**PSBO2 (Oxygen-evolving enhancer protein 1-2, chloroplastic), Arabidopsis thaliana [Q9S841]**

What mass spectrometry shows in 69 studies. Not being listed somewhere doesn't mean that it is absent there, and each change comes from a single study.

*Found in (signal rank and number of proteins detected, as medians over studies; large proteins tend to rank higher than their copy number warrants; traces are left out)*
* leaf epidermis  #8 of 3700 (1 study)
* leaf epidermis (Arabidopsis thaliana with Fusarium graminearum)  #8 of 3600 (1 study)
* seedling (Arabidopsis thaliana with Actinacidiphila cocklensis)  #24 of 2400 (1 study)
* seedling (Arabidopsis thaliana with Actinacidiphila bryophytorum)  #26 of 2400 (1 study)
* rosette  #52 of 3100 (4 studies, 4 to 1200)
* shoot  #70 of 4100 (6 studies, 4 to 190)
* leaf  #67 of 2300 (16 studies, middle half 36 to 100)
* seedling  #90 of 3800 (18 studies, middle half 22 to 280)
* whole plant  #130 of 4600 (5 studies, 43 to 1100)
* mature pollen  #190 of 3700 (1 study)
* seed  #1000 of 7800 (1 study)
* dry seed  #940 of 2800 (1 study)
* root  #1300 of 5400 (2 studies, 970 to 1700)

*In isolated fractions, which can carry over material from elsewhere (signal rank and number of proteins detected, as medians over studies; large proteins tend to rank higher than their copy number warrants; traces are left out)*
* chloroplasts  #24 of 3700 (1 study)
* shoot, thylakoids  #48 of 2600 (1 study)
* leaf, thylakoid membranes  #40 of 1100 (3 studies, 40 to 47)
* leaf, thylakoid BN-PAGE band 3  #30 of 380 (1 study)
* leaf, soluble fraction  #81 of 2000 (2 studies, 65 to 97)
* thylakoid, grana  #30 of 240 (1 study)
* leaf, endogenous peptides  #40 of 210 (1 study)
* leaf, membranes  #130 of 2000 (2 studies, 19 to 240)
* leaf, thylakoid BN-PAGE band 2  #66 of 440 (1 study)
* leaf, chloroplasts  #120 of 1400 (1 study)
* leaf, ammonium sulfate fraction  #130 of 1300 (1 study)
* seedling, heat-stable proteome  #100 of 650 (1 study)
* leaf, thylakoid BN-PAGE band 1  #110 of 460 (1 study)
* leaf apoplast, apoplastic fluid (Arabidopsis thaliana with Albugo laibachii)  #400 of 2000 (1 study)
* leaf, cell wall  #460 of 2300 (1 study)
* leaf apoplast, apoplastic fluid  #440 of 1800 (1 study)
* root, plasma membrane  #1300 of 4800 (1 study)
* seed, monosomes  #1900 of 6300 (1 study)

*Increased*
* dry seeds of Arabidopsis thaliana; YFP-AFP2 overexpression vs Col-0 wild type: 2.7× (n=3)
* dry seeds of Arabidopsis thaliana; YFP-AFP2 overexpression vs dwa1 dwa2 double mutant, both in dwa1 dwa2 background: 3.6× (n=3)
* seeds of Arabidopsis thaliana Col-0; 72 h vs 48 h after imbibition: 41× (n=3)
* whole seedlings of Arabidopsis thaliana Col-0 grown 3 days in the dark; 8 h white light vs 0 h (etiolated): 1.9× (n=3)
* whole seedlings of Arabidopsis thaliana Col-0 grown 3 days in the dark; 12 h white light vs 0 h (etiolated): 2.8× (n=3)
* whole seedlings of Arabidopsis thaliana Col-0 grown 3 days in the dark; 24 h white light vs 0 h (etiolated): 8.7× (n=3)
* whole seedlings of Arabidopsis thaliana Col-0 grown 3 days in the dark; 48 h white light vs 0 h (etiolated): 16× (n=3); this study has 2 more such comparisons

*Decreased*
* rosette leaves of hydroponically grown Arabidopsis thaliana Col-0 plants; iron deficiency vs control: 2× (n=4)
* rosette leaves of hydroponically grown Arabidopsis thaliana Col-0 plants; simultaneous copper and iron deficiency vs control: 2× (n=4)
* seeds of Arabidopsis thaliana accession Col-0; imbibed (48 h) vs after-ripened seeds, monosomal fraction: 5.2× (n=3)
* seeds of Arabidopsis thaliana accession Cvi-0; imbibed (48 h) vs after-ripened seeds, monosomal fraction: quantified only in Cvi AR mono (n=3)
* seedlings of Arabidopsis thaliana Col-0; gun1-101 clpc1 double mutant (20 days) vs wild type (11 days): 3× (n=3)
* seedlings of Arabidopsis thaliana Col-0; 150 mM NaCl for 2 days vs untreated, in Col-0: 1.5× (n=3)
* 6-day-old Arabidopsis thaliana Col-0 seedlings; lincomycin vs untreated, in Col-0: 130× (n=3)
* 6-day-old Arabidopsis thaliana gun1-102 mutant seedlings; lincomycin vs untreated, in gun1-102 mutant: 110× (n=3)
* whole Arabidopsis thaliana plants; var1-1 mutant vs wild type, under cold stress at 12 °C: 5.5× (n=3)
* shoots of 14-day-old Arabidopsis thaliana seedlings grown on MS Gelzan plates; proUBQ10::sfGFP-MfnG (OMY-producing) vs wild type: 2.1× (n=3)
* Arabidopsis thaliana Col-0 plants; nitrogen starvation vs control with nitrogen: 2.3× (n=4)
* Arabidopsis thaliana plants; nitrogen starvation vs control with nitrogen, in atg5 knockout: 2.5× (n=4)
* Arabidopsis thaliana plants; nitrogen starvation vs control with nitrogen, in atg7 knockout: 2.2× (n=4)
* Arabidopsis thaliana plants; nitrogen starvation vs control with nitrogen, in atg8 nine-gene mutant: 2.7× (n=4)

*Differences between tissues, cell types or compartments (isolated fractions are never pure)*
* Arabidopsis thaliana; purified trichomes vs trichome-depleted leaf: 37× lower (n=4)